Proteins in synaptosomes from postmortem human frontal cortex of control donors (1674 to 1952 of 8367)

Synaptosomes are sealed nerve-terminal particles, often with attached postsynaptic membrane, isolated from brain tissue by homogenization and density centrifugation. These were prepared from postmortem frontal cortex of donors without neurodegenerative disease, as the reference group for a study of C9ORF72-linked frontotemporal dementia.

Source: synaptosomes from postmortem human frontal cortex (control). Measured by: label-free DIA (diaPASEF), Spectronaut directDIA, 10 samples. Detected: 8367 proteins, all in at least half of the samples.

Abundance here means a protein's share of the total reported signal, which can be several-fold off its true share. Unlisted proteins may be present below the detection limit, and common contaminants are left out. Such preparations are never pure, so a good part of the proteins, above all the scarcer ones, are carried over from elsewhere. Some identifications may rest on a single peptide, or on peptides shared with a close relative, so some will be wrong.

| rank | gene name | protein | amount (ppm) | seen in | known location |
| --- | --- | --- | --- | --- | --- |
| 1674 | TPM4 | Tropomyosin alpha-4 chain | 66 | 10/10 | cytoplasm and cytoskeleton |
| 1675 | LYRM9 | LYR motif-containing protein 9 | 66 | 10/10 |  |
| 1676 | HMOX2 | Heme oxygenase 2 | 66 | 10/10 | microsome membrane and endoplasmic reticulum |
| 1677 | SEC61G | Protein transport protein Sec61 subunit gamma | 66 | 10/10 | endoplasmic reticulum |
| 1678 | PLCD3 | 1-phosphatidylinositol 4,5-bisphosphate phosphodiesterase delta-3 | 66 | 10/10 | membrane and cytoplasm |
| 1679 | MARCKSL1 | MARCKS-related protein | 65 | 10/10 | cytoplasm and cytoskeleton |
| 1680 | RAB39B | Ras-related protein Rab-39B | 65 | 10/10 | cell membrane and cytoplasmic vesicle membrane |
| 1681 | SORBS2 | Sorbin and SH3 domain-containing protein 2 | 65 | 10/10 | cytoplasm and perinuclear region |
| 1682 | ANXA4 | Annexin A4 | 65 | 10/10 | zymogen granule membrane |
| 1683 | HNRNPU | Heterogeneous nuclear ribonucleoprotein U | 65 | 10/10 | nucleus and chromosome |
| 1684 | TRIQK | Triple QxxK/R motif-containing protein | 65 | 10/10 | endoplasmic reticulum |
| 1685 | VPS51 | Vacuolar protein sorting-associated protein 51 homolog | 65 | 10/10 | Golgi and recycling endosome |
| 1686 | MAST4 | Microtubule-associated serine/threonine-protein kinase 4 | 65 | 10/10 | cytoplasm |
| 1687 | CPNE8 | Copine-8 | 65 | 10/10 |  |
| 1688 | MGLL | Monoglyceride lipase | 65 | 10/10 | cytoplasm and cytosol |
| 1689 | PKP4 | Plakophilin-4 | 65 | 10/10 | cell junction and desmosome |
| 1690 | SRPK2 | SRSF protein kinase 2 | 65 | 10/10 | cytoplasm and nucleus |
| 1691 | UQCC2 | Ubiquinol-cytochrome c reductase complex assembly factor 2 | 65 | 10/10 | mitochondrion |
| 1692 | FMR1 | Fragile X messenger ribonucleoprotein 1 | 65 | 10/10 | cytoplasm and cytoplasmic ribonucleoprotein granule |
| 1693 | LAP3 | Cytosol aminopeptidase | 65 | 10/10 | cytoplasm |
| 1694 | SLC25A25 | Mitochondrial adenyl nucleotide antiporter SLC25A25 | 64 | 10/10 | mitochondrion |
| 1695 | CNK3/IPCEF1 | CNK3/IPCEF1 fusion protein | 64 | 10/10 |  |
| 1696 | PITRM1 | Presequence protease, mitochondrial | 64 | 10/10 | mitochondrion |
| 1697 | GRM3 | Metabotropic glutamate receptor 3 | 64 | 10/10 | cell membrane |
| 1698 | SSR4 | Translocon-associated protein subunit delta | 64 | 10/10 | endoplasmic reticulum |
| 1699 | ARPC5 | Actin-related protein 2/3 complex subunit 5 | 64 | 10/10 | cytoplasm and cytoskeleton |
| 1700 | EIF2S1 | Eukaryotic translation initiation factor 2 subunit 1 | 64 | 10/10 | cytoplasm and stress granule |
| 1701 | EIF2S2 | Eukaryotic translation initiation factor 2 subunit 2 | 64 | 10/10 | cytoplasm and cytosol |
| 1702 | NIF3L1 | NIF3-like protein 1 | 64 | 10/10 | cytoplasm and nucleus |
| 1703 | WNK1 | Serine/threonine-protein kinase WNK1 | 64 | 10/10 | cytoplasm and nucleus |
| 1704 | GNPDA1 | Glucosamine-6-phosphate deaminase 1 | 64 | 10/10 | cytoplasm |
| 1705 | NAGK | N-acetyl-D-glucosamine kinase | 64 | 10/10 |  |
| 1706 | KHDRBS1 | KH domain-containing, RNA-binding, signal transduction-associated protein 1 | 64 | 10/10 | nucleus and cytoplasm |
| 1707 | GLG1 | Golgi apparatus protein 1 | 64 | 10/10 | Golgi and cytoplasm |
| 1708 | TOMM22 | Mitochondrial import receptor subunit TOM22 homolog | 63 | 10/10 | mitochondrion |
| 1709 | SYT12 | Synaptotagmin-12 | 63 | 10/10 | cytoplasmic vesicle and secretory vesicle |
| 1710 | GFRA2 | GDNF family receptor alpha-2 | 63 | 10/10 | cell membrane |
| 1711 | VTI1A | Vesicle transport through interaction with t-SNAREs homolog 1A | 63 | 10/10 | cytoplasmic vesicle and Golgi |
| 1712 | ECI2 | Enoyl-CoA delta isomerase 2 | 63 | 10/10 | mitochondrion and peroxisome |
| 1713 | HNRNPH3 | Heterogeneous nuclear ribonucleoprotein H3 | 63 | 10/10 | nucleus |
| 1714 | DHX9 | ATP-dependent RNA helicase A | 63 | 10/10 | nucleus and nucleoplasm |
| 1715 | EEF1E1 | Eukaryotic translation elongation factor 1 epsilon-1 | 63 | 10/10 | cytoplasm and cytosol |
| 1716 | HNRNPA0 | Heterogeneous nuclear ribonucleoprotein A0 | 63 | 10/10 | nucleus |
| 1717 | VPS45 | Vacuolar protein sorting-associated protein 45 | 63 | 10/10 | Golgi and endosome membrane |
| 1718 | CAMKK1 | Calcium/calmodulin-dependent protein kinase kinase 1 | 63 | 10/10 | cytoplasm and nucleus |
| 1719 | AGL | Glycogen debranching enzyme | 63 | 10/10 | cytoplasm |
| 1720 | CPLX2 | Complexin-2 | 63 | 10/10 | cytoplasm and cytosol |
| 1721 | OSBPL1A | Oxysterol-binding protein-related protein 1 | 63 | 10/10 | late endosome |
| 1722 | RGS6 | Regulator of G-protein signaling 6 | 63 | 10/10 | cytoplasm and cytosol |
| 1723 | CELSR3 | Cadherin EGF LAG seven-pass G-type receptor 3 | 63 | 9/10 | cell membrane |
| 1724 | ANKFY1 | Rabankyrin-5 | 63 | 10/10 | cytoplasm and endosome membrane |
| 1725 | CMBL | Carboxymethylenebutenolidase homolog | 63 | 10/10 | cytoplasm and cytosol |
| 1726 | PSMD14 | 26S proteasome non-ATPase regulatory subunit 14 | 63 | 10/10 |  |
| 1727 | NME3 | Nucleoside diphosphate kinase 3 | 63 | 10/10 | mitochondrion and cytoplasm |
| 1728 | NCKIPSD | NCK-interacting protein with SH3 domain | 63 | 10/10 | nucleus |
| 1729 | FAM3C | Protein FAM3C | 63 | 10/10 | secreted and cytoplasmic vesicle |
| 1730 | ACYP1 | Acylphosphatase-1 | 63 | 10/10 |  |
| 1731 | CAPN5 | Calpain-5 | 63 | 10/10 |  |
| 1732 | TBC1D17 | TBC1 domain family member 17 | 63 | 10/10 | cytoplasmic vesicle and autophagosome |
| 1733 | CCDC127 | Coiled-coil domain-containing protein 127 | 62 | 10/10 |  |
| 1734 | NUMB | Protein numb homolog | 62 | 10/10 | cell membrane and endosome membrane |
| 1735 | FUBP1 | Far upstream element-binding protein 1 | 62 | 10/10 | nucleus |
| 1736 | CHORDC1 | Cysteine and histidine-rich domain-containing protein 1 | 62 | 10/10 |  |
| 1737 | BTBD8 | BTB/POZ domain-containing protein 8 | 62 | 10/10 | cell projection and axon |
| 1738 | EXOC1 | Exocyst complex component 1 | 62 | 10/10 | midbody and midbody ring |
| 1739 | REEP2 | Receptor expression-enhancing protein 2 | 62 | 10/10 | membrane |
| 1740 | RPL38 | Large ribosomal subunit protein eL38 | 62 | 10/10 | cytoplasm |
| 1741 | CAMSAP2 | Calmodulin-regulated spectrin-associated protein 2 | 62 | 10/10 | cytoplasm and cytoskeleton |
| 1742 | SH3KBP1 | SH3 domain-containing kinase-binding protein 1 | 62 | 10/10 | cytoplasm and cytoskeleton |
| 1743 | LNPK | Endoplasmic reticulum junction formation protein lunapark | 62 | 10/10 | endoplasmic reticulum |
| 1744 | FGB | Fibrinogen beta chain | 62 | 10/10 | secreted |
| 1745 | PPA1 | Inorganic pyrophosphatase | 62 | 10/10 | cytoplasm |
| 1746 | PABPC4 | Polyadenylate-binding protein 4 | 62 | 10/10 | cytoplasm |
| 1747 | PTMS | Parathymosin | 62 | 10/10 |  |
| 1748 | LYZ | Lysozyme C | 62 | 10/10 | secreted |
| 1749 | EHD1 | EH domain-containing protein 1 | 62 | 10/10 | recycling endosome membrane and early endosome membrane |
| 1750 | PCDH1 | Protocadherin-1 | 62 | 10/10 | cell junction and cell membrane |
| 1751 | INPP4A | Inositol polyphosphate-4-phosphatase type I A | 61 | 10/10 | early endosome membrane and recycling endosome membrane |
| 1752 | CAPNS1 | Calpain small subunit 1 | 61 | 10/10 | cytoplasm and cell membrane |
| 1753 | RPLP1 | Large ribosomal subunit protein P1 | 61 | 10/10 |  |
| 1754 | PPM1H | Protein phosphatase 1H | 61 | 10/10 | nucleus and cytoplasm |
| 1755 | DCTN5 | Dynactin subunit 5 | 61 | 10/10 | cytoplasm and cytoskeleton |
| 1756 | HDLBP | Vigilin | 61 | 10/10 | cytoplasm and nucleus |
| 1757 | C2CD5 | C2 domain-containing protein 5 | 61 | 10/10 | cytoplasmic vesicle membrane and cytoplasm |
| 1758 | COQ8A | Atypical kinase COQ8A, mitochondrial | 61 | 10/10 | mitochondrion |
| 1759 | MT-CO1 | Cytochrome c oxidase subunit 1 | 61 | 10/10 | mitochondrion |
| 1760 | DSG2 | Desmoglein-2 | 61 | 10/10 | cell membrane and cell junction |
| 1761 | KIF5B | Kinesin-1 heavy chain | 61 | 10/10 | cytoplasm and cytoskeleton |
| 1762 | SNPH | Syntaphilin | 61 | 10/10 | membrane and synapse |
| 1763 | SLC44A1 | Choline transporter-like protein 1 | 61 | 10/10 | cell membrane and mitochondrion |
| 1764 | MT-ND2 | NADH-ubiquinone oxidoreductase chain 2 | 61 | 10/10 | mitochondrion |
| 1765 | DTNA | Dystrobrevin alpha | 61 | 10/10 | cytoplasm and synapse |
| 1766 | SPTB | Spectrin beta chain, erythrocytic | 61 | 10/10 | cytoplasm and cytoskeleton |
| 1767 | AMPD2 | AMP deaminase 2 | 61 | 10/10 |  |
| 1768 | DIAPH2 | Protein diaphanous homolog 2 | 61 | 10/10 | cytoplasm and cytosol |
| 1769 | GABRG2 | Gamma-aminobutyric acid receptor subunit gamma-2 | 61 | 10/10 | postsynaptic cell membrane and cell membrane |
| 1770 | TRAPPC3 | Trafficking protein particle complex subunit 3 | 61 | 10/10 | Golgi and endoplasmic reticulum |
| 1771 | COX20 | Cytochrome c oxidase assembly protein COX20, mitochondrial | 61 | 10/10 | mitochondrion |
| 1772 | PTGR3 | Prostaglandin reductase 3 | 61 | 10/10 | peroxisome |
| 1773 | RAF1 | RAF proto-oncogene serine/threonine-protein kinase | 61 | 10/10 | cytoplasm and cell membrane |
| 1774 | RUSF1 | RUS family member 1 | 61 | 10/10 | membrane |
| 1775 | EIF3A | Eukaryotic translation initiation factor 3 subunit A | 61 | 10/10 | cytoplasm |
| 1776 | ECHDC1 | Ethylmalonyl-CoA decarboxylase | 61 | 10/10 | cytoplasm and cytosol |
| 1777 | GMPR2 | GMP reductase 2 | 60 | 10/10 |  |
| 1778 | NAXE | NAD(P)H-hydrate epimerase | 60 | 10/10 | mitochondrion and secreted |
| 1779 | ALDH3A2 | Aldehyde dehydrogenase family 3 member A2 | 60 | 10/10 | microsome membrane and endoplasmic reticulum |
| 1780 | CASK | Peripheral plasma membrane protein CASK | 60 | 10/10 | nucleus and cytoplasm |
| 1781 | KHSRP | Far upstream element-binding protein 2 | 60 | 10/10 | nucleus and cytoplasm |
| 1782 | LMAN1 | Protein ERGIC-53 | 60 | 10/10 | endoplasmic reticulum and Golgi |
| 1783 | LYPLAL1 | Lysophospholipase-like protein 1 | 60 | 10/10 | cytoplasm and cytosol |
| 1784 | MECP2 | Methyl-CpG-binding protein 2 | 60 | 10/10 | nucleus |
| 1785 | SRP9 | Signal recognition particle 9 kDa protein | 60 | 10/10 | cytoplasm |
| 1786 | IDH1 | Isocitrate dehydrogenase [NADP] cytoplasmic | 60 | 10/10 | cytoplasm and cytosol |
| 1787 | SRM | Spermidine synthase | 60 | 10/10 |  |
| 1788 | STRAP | Serine-threonine kinase receptor-associated protein | 60 | 10/10 | cytoplasm and nucleus |
| 1789 | DIP2B | Disco-interacting protein 2 homolog B | 60 | 10/10 | cell projection and dendrite |
| 1790 | LGI3 | Leucine-rich repeat LGI family member 3 | 60 | 10/10 | secreted and cytoplasmic vesicle |
| 1791 | SYT2 | Synaptotagmin-2 | 60 | 10/10 | cytoplasmic vesicle and secretory vesicle |
| 1792 | NDUFAF4 | NADH dehydrogenase [ubiquinone] 1 alpha subcomplex assembly factor 4 | 60 | 10/10 | mitochondrion and membrane |
| 1793 | WIPF3 | WAS/WASL-interacting protein family member 3 | 60 | 10/10 | cytoplasm |
| 1794 | EXOC3 | Exocyst complex component 3 | 60 | 10/10 | cytoplasm and perinuclear region |
| 1795 | RAB4A | Ras-related protein Rab-4A | 60 | 10/10 | membrane and cytoplasm |
| 1796 | PTPN23 | Tyrosine-protein phosphatase non-receptor type 23 | 60 | 10/10 | nucleus and cytoplasm |
| 1797 | HCN2 | Potassium/sodium hyperpolarization-activated cyclic nucleotide-gated channel 2 | 60 | 10/10 | cell membrane |
| 1798 | CNTFR | Ciliary neurotrophic factor receptor subunit alpha | 60 | 10/10 | cell membrane |
| 1799 | RAB23 | Ras-related protein Rab-23 | 60 | 10/10 | cell membrane and cytoplasm |
| 1800 | APBA2 | Amyloid-beta A4 precursor protein-binding family A member 2 | 59 | 10/10 |  |
| 1801 | SHMT2 | Serine hydroxymethyltransferase, mitochondrial | 59 | 10/10 | mitochondrion and cytoplasm |
| 1802 | MFN2 | Mitofusin-2 | 59 | 10/10 | mitochondrion |
| 1803 | TBCA | Tubulin-specific chaperone A | 59 | 10/10 | cytoplasm and cytoskeleton |
| 1804 | SLC25A23 | Mitochondrial adenyl nucleotide antiporter SLC25A23 | 59 | 10/10 | mitochondrion |
| 1805 | MLC1 | Membrane protein MLC1 | 59 | 10/10 | membrane and cell membrane |
| 1806 | SLC7A5 | Large neutral amino acids transporter small subunit 1 | 59 | 10/10 | apical cell membrane and cell membrane |
| 1807 | MIB2 | E3 ubiquitin-protein ligase MIB2 | 59 | 10/10 | cytoplasm and endosome |
| 1808 | ARPP19 | cAMP-regulated phosphoprotein 19 | 59 | 10/10 | cytoplasm |
| 1809 | SPATA13 | Spermatogenesis-associated protein 13 | 59 | 10/10 | cytoplasm and cell projection |
| 1810 | USO1 | General vesicular transport factor p115 | 59 | 10/10 | cytoplasm and cytosol |
| 1811 | FDPS | Farnesyl pyrophosphate synthase | 59 | 10/10 | cytoplasm |
| 1812 | EIF5A | Eukaryotic translation initiation factor 5A-1 | 59 | 10/10 | cytoplasm and nucleus |
| 1813 | RMND1 | Required for meiotic nuclear division protein 1 homolog | 59 | 10/10 | mitochondrion |
| 1814 | CDIPT | CDP-diacylglycerol--inositol 3-phosphatidyltransferase | 59 | 10/10 | endoplasmic reticulum and cell membrane |
| 1815 | SEC31A | Protein transport protein Sec31A | 59 | 10/10 | cytoplasm and cytoplasmic vesicle |
| 1816 | CC2D1A | Coiled-coil and C2 domain-containing protein 1A | 59 | 10/10 | cytoplasm and nucleus |
| 1817 | SNRPD3 | Small nuclear ribonucleoprotein Sm D3 | 59 | 10/10 | cytoplasm and cytosol |
| 1818 | MGST1 | Microsomal glutathione S-transferase 1 | 59 | 10/10 | endoplasmic reticulum and mitochondrion |
| 1819 | ADO | 2-aminoethanethiol dioxygenase | 59 | 10/10 |  |
| 1820 | SRSF7 | Serine/arginine-rich splicing factor 7 | 59 | 10/10 | nucleus and cytoplasm |
| 1821 | CMPK2 | UMP-CMP kinase 2, mitochondrial | 59 | 10/10 | mitochondrion |
| 1822 | G3BP2 | Ras GTPase-activating protein-binding protein 2 | 59 | 10/10 | cytoplasm and stress granule |
| 1823 | MAP2K2 | Dual specificity mitogen-activated protein kinase kinase 2 | 58 | 10/10 | cytoplasm and membrane |
| 1824 | PLS3 | Plastin-3 | 58 | 10/10 | cytoplasm |
| 1825 | PEX5L | PEX5-related protein | 58 | 10/10 | cytoplasm and membrane |
| 1826 | VPS16 | Vacuolar protein sorting-associated protein 16 homolog | 58 | 10/10 | late endosome membrane and lysosome |
| 1827 | TMEM214 | Transmembrane protein 214 | 58 | 10/10 | endoplasmic reticulum |
| 1828 | HPCAL1 | Hippocalcin-like protein 1 | 58 | 10/10 | membrane |
| 1829 | BDP1 | Transcription factor TFIIIB component B'' homolog | 58 | 7/10 | nucleus |
| 1830 | PRODH | Proline dehydrogenase 1, mitochondrial | 58 | 10/10 | mitochondrion |
| 1831 | AIMP1 | Aminoacyl tRNA synthase complex-interacting multifunctional protein 1 | 58 | 10/10 | nucleus and cytoplasm |
| 1832 | TECR | Very-long-chain enoyl-CoA reductase | 58 | 10/10 | endoplasmic reticulum |
| 1833 | GSK3A | Glycogen synthase kinase-3 alpha | 58 | 10/10 |  |
| 1834 | PSMD13 | 26S proteasome non-ATPase regulatory subunit 13 | 58 | 10/10 |  |
| 1835 | MT1F | Metallothionein-1F | 58 | 10/10 |  |
| 1836 | VCL | Vinculin | 58 | 10/10 | cell membrane and cell junction |
| 1837 | CCDC177 | Coiled-coil domain-containing protein 177 | 58 | 10/10 |  |
| 1838 | UBE3B | Ubiquitin-protein ligase E3B | 58 | 10/10 | postsynaptic density |
| 1839 | VPS33A | Vacuolar protein sorting-associated protein 33A | 58 | 10/10 | cytoplasmic vesicle and late endosome membrane |
| 1840 | MTMR1 | Phosphatidylinositol-3-phosphate phosphatase MTMR1 | 58 | 10/10 | cell membrane and cytoplasm |
| 1841 | ASRGL1 | Isoaspartyl peptidase/L-asparaginase | 58 | 10/10 | cytoplasm |
| 1842 | CAPRIN1 | Caprin-1 | 58 | 10/10 | cytoplasm and cytoplasmic ribonucleoprotein granule |
| 1843 | MRPS26 | Small ribosomal subunit protein mS26 | 58 | 10/10 | mitochondrion |
| 1844 | PPP1CC | Serine/threonine-protein phosphatase PP1-gamma catalytic subunit | 58 | 10/10 | cytoplasm and nucleus |
| 1845 | XRCC5 | X-ray repair cross-complementing protein 5 | 57 | 10/10 | nucleus and nucleolus |
| 1846 | AP1S1 | AP-1 complex subunit sigma-1A | 57 | 10/10 | Golgi and cytoplasmic vesicle membrane |
| 1847 | AIDA | Axin interactor, dorsalization-associated protein | 57 | 10/10 |  |
| 1848 | CDC42BPB | Serine/threonine-protein kinase MRCK beta | 57 | 10/10 | cytoplasm and cell membrane |
| 1849 | HNRNPM | Heterogeneous nuclear ribonucleoprotein M | 57 | 10/10 | nucleus and nucleolus |
| 1850 | SCAMP3 | Secretory carrier-associated membrane protein 3 | 57 | 10/10 | membrane |
| 1851 | MROH1 | Maestro heat-like repeat-containing protein family member 1 | 57 | 10/10 | lysosome |
| 1852 | TRIM9 | E3 ubiquitin-protein ligase TRIM9 | 57 | 10/10 | cytoplasm and cell projection |
| 1853 | EIF4B | Eukaryotic translation initiation factor 4B | 57 | 10/10 |  |
| 1854 | HOMER1 | Homer protein homolog 1 | 57 | 10/10 | cytoplasm and postsynaptic density |
| 1855 | ARRB1 | Beta-arrestin-1 | 57 | 10/10 | cytoplasm and nucleus |
| 1856 | CLASP1 | CLIP-associating protein 1 | 57 | 10/10 | cytoplasm and cytoskeleton |
| 1857 | SLC6A17 | Sodium-dependent neutral amino acid transporter SLC6A17 | 57 | 10/10 | cytoplasmic vesicle and secretory vesicle |
| 1858 | SIAE | Sialate O-acetylesterase | 57 | 10/10 | lysosome and cytoplasm |
| 1859 | SCO1 | Protein SCO1 homolog, mitochondrial | 57 | 10/10 | mitochondrion |
| 1860 | NPLOC4 | Nuclear protein localization protein 4 homolog | 57 | 10/10 | cytoplasm and cytosol |
| 1861 | VPS11 | Vacuolar protein sorting-associated protein 11 homolog | 57 | 10/10 | endosome and late endosome membrane |
| 1862 | ISCA1 | Iron-sulfur cluster assembly 1 homolog, mitochondrial | 57 | 10/10 | mitochondrion |
| 1863 | ABHD16A | Phosphatidylserine lipase ABHD16A | 57 | 10/10 | membrane |
| 1864 | UBE2I | SUMO-conjugating enzyme UBC9 | 57 | 10/10 | nucleus and cytoplasm |
| 1865 | PMPCB | Mitochondrial-processing peptidase subunit beta | 57 | 10/10 | mitochondrion |
| 1866 | IGSF21 | Immunoglobulin superfamily member 21 | 57 | 10/10 | postsynaptic cell membrane |
| 1867 | GCLC | Glutamate--cysteine ligase catalytic subunit | 57 | 10/10 |  |
| 1868 | LYRM1 | LYR motif-containing protein 1 | 56 | 10/10 | nucleus |
| 1869 | RRAGD | Ras-related GTP-binding protein D | 56 | 10/10 | cytoplasm and nucleus |
| 1870 | PSMA5 | Proteasome subunit alpha type-5 | 56 | 10/10 | cytoplasm and nucleus |
| 1871 | EIF4G2 | Eukaryotic translation initiation factor 4 gamma 2 | 56 | 10/10 |  |
| 1872 | PSMD6 | 26S proteasome non-ATPase regulatory subunit 6 | 56 | 10/10 |  |
| 1873 | PSMD12 | 26S proteasome non-ATPase regulatory subunit 12 | 56 | 10/10 |  |
| 1874 | WDR47 | WD repeat-containing protein 47 | 56 | 10/10 | cytoplasm and cytoskeleton |
| 1875 | VAT1L | Synaptic vesicle membrane protein VAT-1 homolog-like | 56 | 10/10 |  |
| 1876 | PSMA2 | Proteasome subunit alpha type-2 | 56 | 10/10 | cytoplasm and nucleus |
| 1877 | HDHD2 | Haloacid dehalogenase-like hydrolase domain-containing protein 2 | 56 | 10/10 |  |
| 1878 | WDFY1 | WD repeat and FYVE domain-containing protein 1 | 56 | 10/10 | early endosome |
| 1879 | PELO | Protein pelota homolog | 56 | 10/10 | cytoplasm |
| 1880 | BLMH | Bleomycin hydrolase | 56 | 10/10 | cytoplasm and cytoplasmic granule |
| 1881 | TTC7B | Tetratricopeptide repeat protein 7B | 56 | 10/10 | cytoplasm and cytosol |
| 1882 | PSMC4 | 26S proteasome regulatory subunit 6B | 56 | 10/10 | cytoplasm and nucleus |
| 1883 | COPS6 | COP9 signalosome complex subunit 6 | 56 | 10/10 | nucleus and cytoplasm |
| 1884 | CPT2 | Carnitine O-palmitoyltransferase 2, mitochondrial | 56 | 10/10 | mitochondrion |
| 1885 | TXNRD1 | Thioredoxin reductase 1, cytoplasmic | 56 | 10/10 | cytoplasm and nucleus |
| 1886 | TMX4 | Thioredoxin-related transmembrane protein 4 | 56 | 10/10 | nucleus and endoplasmic reticulum |
| 1887 | EIF4A2 | Eukaryotic initiation factor 4A-II | 56 | 10/10 |  |
| 1888 | ADCY6 | Adenylate cyclase type 6 | 56 | 10/10 | cell membrane and cell projection |
| 1889 | BMERB1 | bMERB domain-containing protein 1 | 55 | 10/10 |  |
| 1890 | SERPINA1 | Alpha-1-antitrypsin | 55 | 10/10 | secreted and endoplasmic reticulum |
| 1891 | WFS1 | Wolframin | 55 | 10/10 | endoplasmic reticulum and cytoplasmic vesicle |
| 1892 | PMPCA | Mitochondrial-processing peptidase subunit alpha | 55 | 10/10 | mitochondrion |
| 1893 | DDX3X | ATP-dependent RNA helicase DDX3X | 55 | 10/10 | cell membrane and nucleus |
| 1894 | PSMB3 | Proteasome subunit beta type-3 | 55 | 10/10 | cytoplasm and nucleus |
| 1895 | MRPL1 | Large ribosomal subunit protein uL1m | 55 | 10/10 | mitochondrion |
| 1896 | DYNLT3 | Dynein light chain Tctex-type 3 | 55 | 10/10 | nucleus and cytoplasm |
| 1897 | PTGR1 | Prostaglandin reductase 1 | 55 | 10/10 | cytoplasm |
| 1898 | PSMB4 | Proteasome subunit beta type-4 | 55 | 10/10 | cytoplasm and nucleus |
| 1899 | NDUFA3 | NADH dehydrogenase [ubiquinone] 1 alpha subcomplex subunit 3 | 55 | 10/10 | mitochondrion |
| 1900 | GCSH | Glycine cleavage system H protein, mitochondrial | 55 | 10/10 | mitochondrion |
| 1901 | C3 | Complement C3 | 55 | 10/10 | secreted and cell surface |
| 1902 | SUCLG2 | Succinate--CoA ligase [GDP-forming] subunit beta, mitochondrial | 55 | 10/10 | mitochondrion |
| 1903 | ECI1 | Enoyl-CoA delta isomerase 1, mitochondrial | 55 | 10/10 | mitochondrion |
| 1904 | MOB4 | MOB-like protein phocein | 55 | 10/10 | cytoplasm and perinuclear region |
| 1905 | AIP | AH receptor-interacting protein | 55 | 10/10 | cytoplasm |
| 1906 | B4GAT1 | Beta-1,4-glucuronyltransferase 1 | 55 | 10/10 | Golgi |
| 1907 | HTRA1 | Serine protease HTRA1 | 55 | 10/10 | cell membrane and secreted |
| 1908 | CENPI | Centromere protein I | 55 | 10/10 | nucleus and chromosome |
| 1909 | SEC14L2 | SEC14-like protein 2 | 55 | 10/10 | cytoplasm and nucleus |
| 1910 | ATG14 | Beclin 1-associated autophagy-related key regulator | 55 | 10/10 | cytoplasm and endoplasmic reticulum |
| 1911 | CYP27A1 | Sterol 26-hydroxylase, mitochondrial | 54 | 10/10 | mitochondrion |
| 1912 | ARHGAP21 | Rho GTPase-activating protein 21 | 54 | 10/10 | Golgi and cell junction |
| 1913 | WDR44 | WD repeat-containing protein 44 | 54 | 10/10 | cytoplasm and cytosol |
| 1914 | GSPT1 | Eukaryotic peptide chain release factor GTP-binding subunit ERF3A | 54 | 10/10 |  |
| 1915 | SMCHD1 | Structural maintenance of chromosomes flexible hinge domain-containing protein 1 | 54 | 10/10 | chromosome |
| 1916 | NECTIN1 | Nectin-1 | 54 | 10/10 | cell membrane and cell junction |
| 1917 | TLN1 | Talin-1 | 54 | 10/10 | cell projection and ruffle membrane |
| 1918 | APP | Amyloid-beta precursor protein | 54 | 10/10 | cell membrane and membrane |
| 1919 | SGSM1 | Small G protein signaling modulator 1 | 54 | 10/10 | Golgi and cytoplasmic vesicle membrane |
| 1920 | SF1 | Splicing factor 1 | 54 | 10/10 | nucleus |
| 1921 | RCN2 | Reticulocalbin-2 | 54 | 10/10 | endoplasmic reticulum |
| 1922 | PGP | Glycerol-3-phosphate phosphatase | 54 | 10/10 |  |
| 1923 | TIMM10 | Mitochondrial import inner membrane translocase subunit Tim10 | 54 | 10/10 | mitochondrion |
| 1924 | SLC27A1 | Long-chain fatty acid transport protein 1 | 54 | 10/10 | cell membrane and endomembrane system |
| 1925 | XPNPEP1 | Xaa-Pro aminopeptidase 1 | 54 | 10/10 | cytoplasm and cytosol |
| 1926 | TSC2 | Tuberin | 53 | 10/10 | lysosome and cytoplasm |
| 1927 | TTC9 | Tetratricopeptide repeat protein 9A | 53 | 10/10 |  |
| 1928 | GYG1 | Glycogenin-1 | 53 | 10/10 | cytoplasm and nucleus |
| 1929 | TSPO | Translocator protein | 53 | 10/10 | mitochondrion |
| 1930 | TMPO | Lamina-associated polypeptide 2, isoforms beta/gamma | 53 | 10/10 | nucleus and cytoplasm |
| 1931 | MCU | Calcium uniporter protein, mitochondrial | 53 | 10/10 | mitochondrion |
| 1932 | HMGA1 | High mobility group protein HMG-I/HMG-Y | 53 | 10/10 | nucleus and chromosome |
| 1933 | PITPNM1 | Membrane-associated phosphatidylinositol transfer protein 1 | 53 | 10/10 | cytoplasm and Golgi |
| 1934 | ARHGAP44 | Rho GTPase-activating protein 44 | 53 | 10/10 | cell projection and dendritic spine |
| 1935 | PGLS | 6-phosphogluconolactonase | 53 | 10/10 | cytoplasm |
| 1936 | RAP1GAP | Rap1 GTPase-activating protein 1 | 53 | 10/10 | Golgi |
| 1937 | C6orf136 | Uncharacterized protein C6orf136 | 53 | 10/10 |  |
| 1938 | PRUNE2 | Protein prune homolog 2 | 53 | 10/10 | cytoplasm |
| 1939 | CORO7 | Coronin-7 | 53 | 10/10 | Golgi and cytoplasmic vesicle |
| 1940 | PTK2B | Protein-tyrosine kinase 2-beta | 53 | 10/10 | cytoplasm and perinuclear region |
| 1941 | SRSF6 | Serine/arginine-rich splicing factor 6 | 53 | 10/10 | nucleus |
| 1942 | CISD3 | CDGSH iron-sulfur domain-containing protein 3, mitochondrial | 53 | 10/10 | mitochondrion |
| 1943 | SNRNP70 | U1 small nuclear ribonucleoprotein 70 kDa | 53 | 10/10 | nucleus and nucleoplasm |
| 1944 | MAGI2 | Membrane-associated guanylate kinase, WW and PDZ domain-containing protein 2 | 53 | 10/10 | cytoplasm and late endosome |
| 1945 | TIMM21 | Mitochondrial import inner membrane translocase subunit Tim21 | 53 | 10/10 | mitochondrion |
| 1946 | RAB27B | Ras-related protein Rab-27B | 53 | 10/10 | membrane and late endosome |
| 1947 | EPS15L1 | Epidermal growth factor receptor substrate 15-like 1 | 53 | 10/10 | cell membrane and nucleus |
| 1948 | USP7 | Ubiquitin carboxyl-terminal hydrolase 7 | 53 | 10/10 | nucleus and cytoplasm |
| 1949 | TIPRL | TIP41-like protein | 53 | 10/10 | cytoplasm |
| 1950 | PAX4 | Paired box protein Pax-4 | 53 | 10/10 | nucleus |
| 1951 | TMEM11 | Transmembrane protein 11, mitochondrial | 53 | 10/10 | mitochondrion |
| 1952 | HUWE1 | E3 ubiquitin-protein ligase HUWE1 | 53 | 10/10 | cytoplasm and nucleus |